# A0A287IJ79 – Uncharacterized protein, Hordeum vulgare

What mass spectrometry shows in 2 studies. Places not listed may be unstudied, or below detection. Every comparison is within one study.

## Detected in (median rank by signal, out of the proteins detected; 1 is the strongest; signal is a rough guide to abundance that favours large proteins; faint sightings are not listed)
- root  no. 720 of 1900 (1 study)
- shoot  no. 750 of 1800 (1 study)
- root tip  no. 1400 of 3900 (1 study)